## ASNAP2 Alpha-soluble NSF attachment protein 2, Arabidopsis thaliana

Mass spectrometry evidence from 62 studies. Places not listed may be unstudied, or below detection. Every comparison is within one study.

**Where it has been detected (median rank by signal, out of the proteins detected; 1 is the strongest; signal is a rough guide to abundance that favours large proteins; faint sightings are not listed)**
- cell suspension culture | rank 420 of 4800 (1 study)
- embryo | rank 360 of 1900 (1 study)
- leaf epidermis | rank 580 of 3700 (1 study)
- rosette | rank 680 of 3800 (3 studies, 610 to 930)
- leaf epidermis (Arabidopsis thaliana with Fusarium graminearum) | rank 750 of 3600 (1 study)
- mature pollen | rank 770 of 3700 (1 study)
- seed | rank 1100 of 7800 (1 study)
- root | rank 970 of 5700 (6 studies, 560 to 2000)
- shoot | rank 1000 of 5200 (4 studies, 880 to 1200)
- cultured cells | rank 890 of 3500 (3 studies, 860 to 1100)
- whole plant | rank 1100 of 4600 (5 studies, 660 to 1800)
- dry seed | rank 860 of 2800 (1 study)
- leaf | rank 840 of 2600 (14 studies, middle half 730 to 1100)
- seedling | rank 1200 of 3900 (18 studies, middle half 800 to 1300)
- seedling (Arabidopsis thaliana with Actinacidiphila cocklensis) | rank 1400 of 2400 (1 study)
- seedling (Arabidopsis thaliana with Actinacidiphila bryophytorum) | rank 1600 of 2400 (1 study)

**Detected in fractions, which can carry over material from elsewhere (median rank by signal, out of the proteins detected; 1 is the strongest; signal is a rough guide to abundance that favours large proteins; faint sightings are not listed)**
- cultured cells, clathrin-coated vesicles | rank 130 of 3400 (1 study)
- root, plasma membrane | rank 250 of 4800 (1 study)
- leaf, membranes | rank 190 of 2600 (1 study)
- hypocotyl, membranes | rank 140 of 910 (1 study)
- seed, monosomes | rank 610 of 6300 (1 study)
- inflorescence, nuclei-enriched extract | rank 720 of 3200 (1 study)
- chloroplasts | rank 900 of 3700 (1 study)
- seed, polysomes | rank 1400 of 5300 (1 study)

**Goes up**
- 8 h high light vs normal light, in leaves of 5-week-old Arabidopsis thaliana Col-0 plants: 1.8-fold (n=4)
- 150 mM NaCl for 2 days vs untreated, in Col-0, in seedlings of Arabidopsis thaliana Col-0: 1.5-fold (n=3)
- nitrogen starvation vs control with nitrogen, in atg5 knockout, in Arabidopsis thaliana plants: 1.6-fold (n=4)
- nitrogen starvation vs control with nitrogen, in atg8 nine-gene mutant, in Arabidopsis thaliana plants: 1.6-fold (n=4)

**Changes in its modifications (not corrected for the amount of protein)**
- K218 ubiquitination (K-ε-GG) (Q9SPE6): dexamethasone (10 µM, 6 h, VND7 induction) vs mock, in VND7-VP16-GR line, in 10-day-old Arabidopsis thaliana seedlings: 1.6-fold lower (n=4)
- K69 ubiquitination (K-ε-GG) (Q9SPE6): dexamethasone (10 µM, 6 h, VND7 induction) vs mock, in VND7-VP16-GR line, in 10-day-old Arabidopsis thaliana seedlings: 1.7-fold lower (n=4)